Drosophila melanogaster Interleukin enhancer-binding factor 2 homolog (CG5641)

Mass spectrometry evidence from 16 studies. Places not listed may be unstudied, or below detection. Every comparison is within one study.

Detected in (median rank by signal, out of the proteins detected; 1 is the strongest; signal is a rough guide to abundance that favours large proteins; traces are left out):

prepupa  no. 920 of 6900 (1 study)
head  no. 1200 of 4600 (4 studies, 630 to 2800)
S2R+ cells  no. 1100 of 4200 (1 study)
embryo  no. 760 of 1600 (1 study)
S2 cells (Drosophila melanogaster with Cricket paralysis virus)  no. 910 of 1400 (1 study)
S2 cells  no. 930 of 1400 (1 study)
testis  no. 2100 of 5700 (1 study)
larva  no. 2200 of 5100 (2 studies, 1000 to 3300)
whole body  no. 2500 of 4900 (2 studies, 440 to 4500)

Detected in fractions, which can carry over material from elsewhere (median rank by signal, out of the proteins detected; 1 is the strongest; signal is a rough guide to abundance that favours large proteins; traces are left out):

embryo, nucleus  no. 410 of 3600 (1 study)
Kc167 cells, nucleus  no. 520 of 3600 (1 study)
L2-4 cells, chromatin  no. 980 of 3400 (1 study)

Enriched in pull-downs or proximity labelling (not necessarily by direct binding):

NeutrAvidin pull-downs of biotinylated proteins from fat body of Drosophila melanogaster larvae 6 h after wing imaginal disc ablation; cytosolic V5-TurboID vs lacZ without TurboID: quantified only in cytosolic V5-TurboID (n=3)
nucleic acid affinity pull-downs from lysates of Drosophila melanogaster S2 cells; poly(I:C) vs poly(C): 7.5x (n=4)
nucleic acid affinity pull-downs from lysates of Drosophila melanogaster S2 cells; poly(A:U) vs poly(U): 3.7x (n=3)